**Proteome of human SKOV3 ovarian cancer cells stably overexpressing AGR2 [1-370 of 2595]**

SKOV3 is a human epithelial ovarian cancer cell line. Here it was transduced with a lentiviral vector carrying human AGR2 and selected with blasticidin. AGR2 is a member of the protein disulphide isomerase family that normally resides in the endoplasmic reticulum but is also secreted by many cancer cells. These cells were grown without antibody treatment, as the baseline condition of an experiment testing a neutralising antibody against secreted AGR2, and were lysed in a CHAPS-based buffer for label-free proteomics.

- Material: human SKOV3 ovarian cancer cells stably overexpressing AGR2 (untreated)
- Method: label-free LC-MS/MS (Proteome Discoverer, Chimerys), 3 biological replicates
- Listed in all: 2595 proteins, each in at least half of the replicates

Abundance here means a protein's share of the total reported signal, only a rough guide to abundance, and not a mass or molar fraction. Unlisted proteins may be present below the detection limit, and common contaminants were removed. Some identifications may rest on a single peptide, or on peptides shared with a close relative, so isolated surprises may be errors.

VIM (Vimentin): 44000 ppm; S100A6 (Protein S100-A6): 26000 ppm; FLNA (Filamin-A): 26000 ppm; ENO1 (Alpha-enolase): 25000 ppm; AHNAK (Neuroblast differentiation-associated protein AHNAK): 23000 ppm; RPS7 (Small ribosomal subunit protein eS7): 22000 ppm; ANXA2 (Annexin A2): 15000 ppm; PLEC (Plectin): 15000 ppm; LDHA (L-lactate dehydrogenase A chain): 15000 ppm; PKM (Pyruvate kinase PKM): 15000 ppm; EEF1A1 (Elongation factor 1-alpha 1): 13000 ppm; GAPDH (Glyceraldehyde-3-phosphate dehydrogenase): 12000 ppm; ACTB (Actin, cytoplasmic 1): 12000 ppm.
ALDOA (Fructose-bisphosphate aldolase A): 12000 ppm; MYH9 (Myosin-9): 11000 ppm; HSPA8 (Heat shock cognate 71 kDa protein): 9300 ppm; HSP90AA1 (Heat shock protein HSP 90-alpha): 8800 ppm; EEF2 (Elongation factor 2): 8700 ppm; TKT (Transketolase): 8000 ppm; PRDX1 (Peroxiredoxin-1): 7900 ppm; TMSB4X (Thymosin beta-4): 7700 ppm; VCL (Vinculin): 6600 ppm; ACTN4 (Alpha-actinin-4): 6400 ppm; EZR (Ezrin): 6200 ppm; S100A4 (Protein S100-A4): 5900 ppm; TPI1 (Triosephosphate isomerase): 5900 ppm.
HSPD1 (60 kDa heat shock protein, mitochondrial): 5900 ppm; ANXA1 (Annexin A1): 5700 ppm; ANXA5 (Annexin A5): 5600 ppm; YWHAZ (14-3-3 protein zeta/delta): 5500 ppm; TLN1 (Talin-1): 5200 ppm; HSP90AB1 (Heat shock protein HSP 90-beta): 5100 ppm; EEF1G (Elongation factor 1-gamma): 5100 ppm; VCP (Transitional endoplasmic reticulum ATPase): 5000 ppm; HSP90B1 (Endoplasmin): 4700 ppm; CFL1 (Cofilin-1): 4300 ppm; NCL (Nucleolin): 4300 ppm; HSPA9 (Stress-70 protein, mitochondrial): 4200 ppm; TALDO1 (Transaldolase): 3900 ppm.
PFN1 (Profilin-1): 3800 ppm; HNRNPK (Heterogeneous nuclear ribonucleoprotein K): 3800 ppm; LGALS1 (Galectin-1): 3700 ppm; FLNB (Filamin-B): 3700 ppm; PGK1 (Phosphoglycerate kinase 1): 3600 ppm; MSN (Moesin): 3500 ppm; TXN (Thioredoxin): 3500 ppm; P4HB (Protein disulfide-isomerase): 3400 ppm; HSPA5 (Endoplasmic reticulum chaperone BiP): 3400 ppm; RPS3A (Small ribosomal subunit protein eS1): 3400 ppm; DYNC1H1 (Cytoplasmic dynein 1 heavy chain 1): 3400 ppm; CALR (Calreticulin): 3300 ppm; CALM3 (Calmodulin-3): 3300 ppm.
LASP1 (LIM and SH3 domain protein 1): 3300 ppm; NPM1 (Nucleophosmin): 3200 ppm; GSTP1 (Glutathione S-transferase P): 3200 ppm; HSPE1 (10 kDa heat shock protein, mitochondrial): 3200 ppm; RPS27A (Ubiquitin-ribosomal protein eS31 fusion protein): 3100 ppm; STIP1 (Stress-induced-phosphoprotein 1): 2900 ppm; LDHB (L-lactate dehydrogenase B chain): 2900 ppm; SPTAN1 (Spectrin alpha chain, non-erythrocytic 1): 2800 ppm; ANXA4 (Annexin A4): 2700 ppm; HNRNPM (Heterogeneous nuclear ribonucleoprotein M): 2700 ppm; RPS4X (Small ribosomal subunit protein eS4, X isoform): 2600 ppm; G6PD (Glucose-6-phosphate 1-dehydrogenase): 2600 ppm; AKR1B1 (Aldo-keto reductase family 1 member B1): 2500 ppm.
LMNA (Prelamin-A/C): 2500 ppm; S100A11 (Protein S100-A11): 2500 ppm; TMED5 (Transmembrane emp24 domain-containing protein 5): 2500 ppm; EFTUD2 (116 kDa U5 small nuclear ribonucleoprotein component): 2400 ppm; PARK7 (Parkinson disease protein 7): 2400 ppm; TPM4 (Tropomyosin alpha-4 chain): 2300 ppm; SPTBN1 (Spectrin beta chain, non-erythrocytic 1): 2200 ppm; CLTC (Clathrin heavy chain 1): 2200 ppm; RACK1 (Small ribosomal subunit protein RACK1): 2200 ppm; ATP5F1A (ATP synthase F(1) complex subunit alpha, mitochondrial): 2200 ppm; RAN (GTP-binding nuclear protein Ran): 2200 ppm; PPIA (Peptidyl-prolyl cis-trans isomerase A): 2200 ppm; NME2 (Nucleoside diphosphate kinase B): 2100 ppm.
PRKDC (DNA-dependent protein kinase catalytic subunit): 2100 ppm; RPS19 (Small ribosomal subunit protein eS19): 2100 ppm; PDIA3 (Protein disulfide-isomerase A3): 2000 ppm; GPI (Glucose-6-phosphate isomerase): 2000 ppm; CCT8 (T-complex protein 1 subunit theta): 1900 ppm; RPS18 (Small ribosomal subunit protein uS13): 1900 ppm; RPL6 (Large ribosomal subunit protein eL6): 1800 ppm; S100A10 (Protein S100-A10): 1800 ppm; GANAB (Neutral alpha-glucosidase AB): 1800 ppm; ATP5F1B (ATP synthase F(1) complex subunit beta, mitochondrial): 1800 ppm; YWHAE (14-3-3 protein epsilon): 1800 ppm; CCT2 (T-complex protein 1 subunit beta): 1700 ppm; CAP1 (Adenylyl cyclase-associated protein 1): 1700 ppm.
RPS12 (Small ribosomal subunit protein eS12): 1700 ppm; SLC3A2 (Amino acid transporter heavy chain SLC3A2): 1700 ppm; UGDH (UDP-glucose 6-dehydrogenase): 1700 ppm; TUBB (Tubulin beta chain): 1700 ppm; MAP4 (Microtubule-associated protein 4): 1700 ppm; RPL4 (Large ribosomal subunit protein uL4): 1700 ppm; RPS3 (Small ribosomal subunit protein uS3): 1700 ppm; TAGLN2 (Transgelin-2): 1700 ppm; UBA1 (Ubiquitin-like modifier-activating enzyme 1): 1600 ppm; FASN (Fatty acid synthase): 1600 ppm; MYL6 (Myosin light polypeptide 6): 1600 ppm; AHNAK2 (Protein AHNAK2): 1500 ppm; PGD (6-phosphogluconate dehydrogenase, decarboxylating): 1500 ppm.
PCNA (Proliferating cell nuclear antigen): 1500 ppm; ACTN1 (Alpha-actinin-1): 1500 ppm; PRDX6 (Peroxiredoxin-6): 1500 ppm; CCT4 (T-complex protein 1 subunit delta): 1500 ppm; YWHAB (14-3-3 protein beta/alpha): 1500 ppm; RPL7A (Large ribosomal subunit protein eL8): 1500 ppm; SERBP1 (SERPINE1 mRNA-binding protein 1): 1500 ppm; PEBP1 (Phosphatidylethanolamine-binding protein 1): 1500 ppm; MDH2 (Malate dehydrogenase, mitochondrial): 1500 ppm; CLIC1 (Chloride intracellular channel protein 1): 1500 ppm; STMN1 (Stathmin): 1400 ppm; GDI2 (Rab GDP dissociation inhibitor beta): 1400 ppm; RPS20 (Small ribosomal subunit protein uS10): 1400 ppm.
WDR1 (WD repeat-containing protein 1): 1400 ppm; ANXA3 (Annexin A3): 1400 ppm; MDH1 (Malate dehydrogenase, cytoplasmic): 1400 ppm; RPSA (Small ribosomal subunit protein uS2): 1400 ppm; KPNB1 (Importin subunit beta-1): 1400 ppm; PRKCSH (Glucosidase 2 subunit beta): 1400 ppm; PAICS (Bifunctional phosphoribosylaminoimidazole carboxylase/phosphoribosylaminoimidazole succinocarboxamide synthetase): 1300 ppm; CCT5 (T-complex protein 1 subunit epsilon): 1300 ppm; HSPB1 (Heat shock protein beta-1): 1300 ppm; PPIB (Peptidyl-prolyl cis-trans isomerase B): 1300 ppm; PFKP (ATP-dependent 6-phosphofructokinase, platelet type): 1300 ppm; IQGAP1 (Ras GTPase-activating-like protein IQGAP1): 1300 ppm; XRCC6 (X-ray repair cross-complementing protein 6): 1300 ppm.
RPL8 (Large ribosomal subunit protein uL2): 1300 ppm; PGAM1 (Phosphoglycerate mutase 1): 1300 ppm; CCT7 (T-complex protein 1 subunit eta): 1300 ppm; NONO (Non-POU domain-containing octamer-binding protein): 1300 ppm; RPL3 (Large ribosomal subunit protein uL3): 1300 ppm; CCT3 (T-complex protein 1 subunit gamma): 1300 ppm; HSPA4 (Heat shock 70 kDa protein 4): 1300 ppm; ITGB1 (Integrin beta-1): 1300 ppm; CANX (Calnexin): 1300 ppm; HSPA1B (Heat shock 70 kDa protein 1B): 1300 ppm; RPS11 (Small ribosomal subunit protein uS17): 1300 ppm; RPS5 (Small ribosomal subunit protein uS7): 1300 ppm; RPS6 (Small ribosomal subunit protein eS6): 1300 ppm.
EEF1D (Elongation factor 1-delta): 1300 ppm; COTL1 (Coactosin-like protein): 1300 ppm; RPLP0 (Large ribosomal subunit protein uL10): 1300 ppm; ACLY (ATP-citrate synthase): 1300 ppm; MTHFD1 (C-1-tetrahydrofolate synthase, cytoplasmic): 1300 ppm; PA2G4 (Proliferation-associated protein 2G4): 1300 ppm; HMGB1 (High mobility group protein B1): 1200 ppm; MAP1B (Microtubule-associated protein 1B): 1200 ppm; DNM1L (Dynamin-1-like protein): 1200 ppm; GLS (Glutaminase kidney isoform, mitochondrial): 1200 ppm; RPL13 (Large ribosomal subunit protein eL13): 1200 ppm; CTSD (Cathepsin D): 1200 ppm; TCP1 (T-complex protein 1 subunit alpha): 1200 ppm.
YWHAQ (14-3-3 protein theta): 1200 ppm; TRIM28 (Transcription intermediary factor 1-beta): 1200 ppm; AHCY (Adenosylhomocysteinase): 1100 ppm; RPL23A (Large ribosomal subunit protein uL23): 1100 ppm; XRCC5 (X-ray repair cross-complementing protein 5): 1100 ppm; RPS9 (Small ribosomal subunit protein uS4): 1100 ppm; SFPQ (Splicing factor, proline- and glutamine-rich): 1100 ppm; NUDC (Nuclear migration protein nudC): 1100 ppm; PTMA (Prothymosin alpha): 1100 ppm; FSCN1 (Fascin): 1100 ppm; RPS25 (Small ribosomal subunit protein eS25): 1100 ppm; LRPPRC (Leucine-rich PPR motif-containing protein, mitochondrial): 1100 ppm; NNMT (Nicotinamide N-methyltransferase): 1100 ppm.
PSMA1 (Proteasome subunit alpha type-1): 1100 ppm; MIF (Macrophage migration inhibitory factor): 1100 ppm; RPS14 (Small ribosomal subunit protein uS11): 1100 ppm; CCT6A (T-complex protein 1 subunit zeta): 1000 ppm; RPS2 (Small ribosomal subunit protein uS5): 1000 ppm; EIF4H (Eukaryotic translation initiation factor 4H): 1000 ppm; PSMD2 (26S proteasome non-ATPase regulatory subunit 2): 1000 ppm; DDX3X (ATP-dependent RNA helicase DDX3X): 1000 ppm; ADH5 (Alcohol dehydrogenase class-3): 1000 ppm; RPL7 (Large ribosomal subunit protein uL30): 1000 ppm; EPB41L2 (Band 4.1-like protein 2): 1000 ppm; FABP5 (Fatty acid-binding protein 5): 980 ppm; CLTA (Clathrin light chain A): 970 ppm.
PPP2R1A (Serine/threonine-protein phosphatase 2A 65 kDa regulatory subunit A alpha isoform): 970 ppm; EIF4G1 (Eukaryotic translation initiation factor 4 gamma 1): 970 ppm; TXNRD1 (Thioredoxin reductase 1, cytoplasmic): 970 ppm; SSB (Lupus La protein): 960 ppm; PCBP1 (Poly(rC)-binding protein 1): 950 ppm; EIF3A (Eukaryotic translation initiation factor 3 subunit A): 930 ppm; BZW1 (eIF5-mimic protein 2): 930 ppm; DSTN (Destrin): 920 ppm; NUTF2 (Nuclear transport factor 2): 910 ppm; RPL12 (Large ribosomal subunit protein uL11): 910 ppm; RPS8 (Small ribosomal subunit protein eS8): 910 ppm; CSE1L (Exportin-2): 910 ppm; RPL31 (Large ribosomal subunit protein eL31): 900 ppm.
CBR1 (Carbonyl reductase [NADPH] 1): 900 ppm; PRDX2 (Peroxiredoxin-2): 890 ppm; SOD1 (Superoxide dismutase [Cu-Zn]): 890 ppm; KRT18 (Keratin, type I cytoskeletal 18): 880 ppm; PABPC1 (Polyadenylate-binding protein 1): 880 ppm; TUFM (Elongation factor Tu, mitochondrial): 870 ppm; RPL17 (Large ribosomal subunit protein uL22): 850 ppm; RPL24 (Large ribosomal subunit protein eL24): 840 ppm; MT2A (Metallothionein-2): 840 ppm; ARHGDIA (Rho GDP-dissociation inhibitor 1): 840 ppm; KRT8 (Keratin, type II cytoskeletal 8): 840 ppm; PGM1 (Phosphoglucomutase-1): 830 ppm; NQO1 (NAD(P)H dehydrogenase [quinone] 1): 820 ppm.
AARS1 (Alanine--tRNA ligase, cytoplasmic): 820 ppm; PTGES3 (Prostaglandin E synthase 3): 820 ppm; PSMD1 (26S proteasome non-ATPase regulatory subunit 1): 810 ppm; CACYBP (Calcyclin-binding protein): 810 ppm; TXNDC5 (Thioredoxin domain-containing protein 5): 810 ppm; RPL11 (Large ribosomal subunit protein uL5): 800 ppm; RPS13 (Small ribosomal subunit protein uS15): 790 ppm; CSTB (Cystatin-B): 790 ppm; ATIC (Bifunctional purine biosynthesis protein ATIC): 790 ppm; BASP1 (Brain acid soluble protein 1): 780 ppm; RPL28 (Large ribosomal subunit protein eL28): 780 ppm; HDLBP (Vigilin): 770 ppm; OLA1 (Obg-like ATPase 1): 770 ppm.
PSMA3 (Proteasome subunit alpha type-3): 760 ppm; ATP1A1 (Sodium/potassium-transporting ATPase subunit alpha-1): 760 ppm; RPL5 (Large ribosomal subunit protein uL18): 760 ppm; GOT2 (Aspartate aminotransferase, mitochondrial): 760 ppm; RPS10 (Small ribosomal subunit protein eS10): 760 ppm; CAPZB (F-actin-capping protein subunit beta): 760 ppm; SERPINH1 (Serpin H1): 760 ppm; CNN3 (Calponin-3): 750 ppm; DDX5 (Probable ATP-dependent RNA helicase DDX5): 750 ppm; CORO1C (Coronin-1C): 750 ppm; PLS3 (Plastin-3): 740 ppm; RPL10A (Large ribosomal subunit protein uL1): 740 ppm; GSTO1 (Glutathione S-transferase omega-1): 740 ppm.
PSMA7 (Proteasome subunit alpha type-7): 740 ppm; KHSRP (Far upstream element-binding protein 2): 740 ppm; PRIM1 (DNA primase small subunit): 730 ppm; ST13 (Hsc70-interacting protein): 720 ppm; RAB11B (Ras-related protein Rab-11B): 720 ppm; YWHAG (14-3-3 protein gamma): 710 ppm; NASP (Nuclear autoantigenic sperm protein): 710 ppm; KIF5B (Kinesin-1 heavy chain): 710 ppm; RPLP2 (Large ribosomal subunit protein P2): 710 ppm; NME1 (Nucleoside diphosphate kinase A): 710 ppm; CAPRIN1 (Caprin-1): 710 ppm; PRDX3 (Thioredoxin-dependent peroxide reductase, mitochondrial): 710 ppm; PPA1 (Inorganic pyrophosphatase): 710 ppm.
CAND1 (Cullin-associated NEDD8-dissociated protein 1): 710 ppm; HNRNPA1 (Heterogeneous nuclear ribonucleoprotein A1): 700 ppm; RPL23 (Large ribosomal subunit protein uL14): 700 ppm; RPS15A (Small ribosomal subunit protein uS8): 700 ppm; MYL12B (Myosin regulatory light chain 12B): 690 ppm; GLO1 (Lactoylglutathione lyase): 690 ppm; FUBP1 (Far upstream element-binding protein 1): 690 ppm; AKR1C3 (Aldo-keto reductase family 1 member C3): 690 ppm; EIF4B (Eukaryotic translation initiation factor 4B): 680 ppm; SRP14 (Signal recognition particle 14 kDa protein): 670 ppm; RPS16 (Small ribosomal subunit protein uS9): 670 ppm; NIBAN2 (Protein Niban 2): 670 ppm; TPT1 (Translationally-controlled tumor protein): 670 ppm.
PDCD6IP (Programmed cell death 6-interacting protein): 670 ppm; CS (Citrate synthase, mitochondrial): 660 ppm; RPL34 (Large ribosomal subunit protein eL34): 660 ppm; PSMA4 (Proteasome subunit alpha type-4): 660 ppm; NACA (Nascent polypeptide-associated complex subunit alpha, muscle-specific form): 660 ppm; RPL19 (Large ribosomal subunit protein eL19): 660 ppm; HNRNPD (Heterogeneous nuclear ribonucleoprotein D0): 650 ppm; SNRPD2 (Small nuclear ribonucleoprotein Sm D2): 650 ppm; YARS1 (Tyrosine--tRNA ligase, cytoplasmic): 650 ppm; RPS23 (Small ribosomal subunit protein uS12): 650 ppm; DSP (Desmoplakin): 650 ppm; LGALS3 (Galectin-3): 650 ppm; FH (Fumarate hydratase, mitochondrial): 630 ppm.
RNH1 (Ribonuclease inhibitor): 630 ppm; EIF4A1 (Eukaryotic initiation factor 4A-I): 630 ppm; PSMD11 (26S proteasome non-ATPase regulatory subunit 11): 630 ppm; RANBP1 (Ran-specific GTPase-activating protein): 630 ppm; HSPH1 (Heat shock protein 105 kDa): 630 ppm; PSMA6 (Proteasome subunit alpha type-6): 620 ppm; ALDH18A1 (Delta-1-pyrroline-5-carboxylate synthase): 620 ppm; PSAT1 (Phosphoserine aminotransferase): 620 ppm; PLIN3 (Perilipin-3): 610 ppm; PSMA5 (Proteasome subunit alpha type-5): 610 ppm; ANXA7 (Annexin A7): 610 ppm; RPL15 (Large ribosomal subunit protein eL15): 610 ppm; CKAP4 (Cytoskeleton-associated protein 4): 610 ppm.
RRBP1 (Ribosome-binding protein 1): 610 ppm; GCN1 (Stalled ribosome sensor GCN1): 600 ppm; IPO5 (Importin-5): 600 ppm; PSAP (Prosaposin): 600 ppm; ARHGAP1 (Rho GTPase-activating protein 1): 600 ppm; LTA4H (Leukotriene A-4 hydrolase): 600 ppm; CD44 (CD44 antigen): 590 ppm; TXNL1 (Thioredoxin-like protein 1): 590 ppm; S100A16 (Protein S100-A16): 590 ppm; RPN1 (Dolichyl-diphosphooligosaccharide--protein glycosyltransferase subunit 1): 580 ppm; AGR2 (Anterior gradient protein 2 homolog): 580 ppm; SET (Protein SET): 580 ppm; HINT1 (Adenosine 5'-monophosphoramidase HINT1): 580 ppm.
UBE2N (Ubiquitin-conjugating enzyme E2 N): 580 ppm; TARS1 (Threonine--tRNA ligase 1, cytoplasmic): 580 ppm; COPA (Coatomer subunit alpha): 570 ppm; PSMD13 (26S proteasome non-ATPase regulatory subunit 13): 570 ppm; MAPRE1 (Microtubule-associated protein RP/EB family member 1): 570 ppm; PARP1 (Poly [ADP-ribose] polymerase 1): 560 ppm; YBX1 (Y-box-binding protein 1): 560 ppm; ALDH7A1 (Alpha-aminoadipic semialdehyde dehydrogenase): 560 ppm; AKAP12 (A-kinase anchor protein 12): 560 ppm; RPL27A (Large ribosomal subunit protein uL15): 550 ppm; RPS21 (Small ribosomal subunit protein eS21): 550 ppm; PDXK (Pyridoxal kinase): 550 ppm; ECHS1 (Enoyl-CoA hydratase, mitochondrial): 550 ppm.
EIF2S2 (Eukaryotic translation initiation factor 2 subunit 2): 540 ppm; SEPTIN9 (Septin-9): 540 ppm; TUBB4B (Tubulin beta-4B chain): 540 ppm; MAT2A (S-adenosylmethionine synthase isoform type-2): 540 ppm; HMGB2 (High mobility group protein B2): 530 ppm; HADHA (Trifunctional enzyme subunit alpha, mitochondrial): 520 ppm; CSDE1 (Cold shock domain-containing protein E1): 510 ppm; MVP (Major vault protein): 510 ppm; STAT1 (Signal transducer and activator of transcription 1-alpha/beta): 510 ppm; HNRNPA2B1 (Heterogeneous nuclear ribonucleoproteins A2/B1): 510 ppm; EIF4G2 (Eukaryotic translation initiation factor 4 gamma 2): 510 ppm; FKBP4 (Peptidyl-prolyl cis-trans isomerase FKBP4): 510 ppm; PYGB (Glycogen phosphorylase, brain form): 510 ppm.
SRSF2 (Serine/arginine-rich splicing factor 2): 510 ppm; BTF3 (Transcription factor BTF3): 500 ppm; DTYMK (Thymidylate kinase): 500 ppm; SUPT16H (FACT complex subunit SPT16): 500 ppm; RUVBL2 (RuvB-like 2): 500 ppm; EPS8L2 (Epidermal growth factor receptor kinase substrate 8-like protein 2): 500 ppm; CAPN2 (Calpain-2 catalytic subunit): 490 ppm; VPS35 (Vacuolar protein sorting-associated protein 35): 490 ppm; PSMC6 (26S proteasome regulatory subunit 10B): 490 ppm; ACTR3 (Actin-related protein 3): 490 ppm; YWHAH (14-3-3 protein eta): 490 ppm; ANP32B (Acidic leucine-rich nuclear phosphoprotein 32 family member B): 490 ppm; HDGF (Hepatoma-derived growth factor): 490 ppm.
PTBP1 (Polypyrimidine tract-binding protein 1): 490 ppm; EIF3E (Eukaryotic translation initiation factor 3 subunit E): 490 ppm; RPL27 (Large ribosomal subunit protein eL27): 490 ppm; PSMD6 (26S proteasome non-ATPase regulatory subunit 6): 490 ppm; KTN1 (Kinectin): 490 ppm; NAP1L1 (Nucleosome assembly protein 1-like 1): 490 ppm; EEF1B2 (Elongation factor 1-beta): 480 ppm; EIF2S3 (Eukaryotic translation initiation factor 2 subunit 3): 480 ppm; RPS28 (Small ribosomal subunit protein eS28): 480 ppm; APEX1 (DNA repair nuclease/redox regulator APEX1): 480 ppm; PSMD3 (26S proteasome non-ATPase regulatory subunit 3): 480 ppm; ILF3 (Interleukin enhancer-binding factor 3): 480 ppm; B2M (Beta-2-microglobulin): 470 ppm.
CPNE3 (Copine-3): 470 ppm; PSMC2 (26S proteasome regulatory subunit 7): 470 ppm; ERP29 (Endoplasmic reticulum resident protein 29): 470 ppm; TUBA4A (Tubulin alpha-4A chain): 470 ppm; PSMC3 (26S proteasome regulatory subunit 6A): 470 ppm; CNBP (CCHC-type zinc finger nucleic acid binding protein): 470 ppm; AHSA1 (Activator of 90 kDa heat shock protein ATPase homolog 1): 470 ppm; ATP5PD (ATP synthase peripheral stalk subunit d, mitochondrial): 470 ppm; RPL18 (Large ribosomal subunit protein eL18): 460 ppm; EIF3C (Eukaryotic translation initiation factor 3 subunit C): 460 ppm; SYNCRIP (Heterogeneous nuclear ribonucleoprotein Q): 460 ppm; S100A13 (Protein S100-A13): 460 ppm; TBCA (Tubulin-specific chaperone A): 460 ppm.
CDC37 (Hsp90 co-chaperone Cdc37): 460 ppm; CAVIN1 (Caveolae-associated protein 1): 450 ppm; S100A2 (Protein S100-A2): 450 ppm; DYNLL1 (Dynein light chain 1, cytoplasmic): 450 ppm; RPL22 (Large ribosomal subunit protein eL22): 450 ppm; CAD (Multifunctional protein CAD): 450 ppm.

Vimentin leads the list, with filamin A, AHNAK, plectin and annexin A2 also near the top, which fits the mesenchymal-like character of SKOV3 cells; keratin 8 is detected at a much lower level. Glycolytic enzymes (alpha-enolase, lactate dehydrogenase A, pyruvate kinase, GAPDH, aldolase A) and translation elongation factors are also prominent. Endoplasmic reticulum chaperones such as endoplasmin, BiP and protein disulfide-isomerase appear among the more abundant proteins.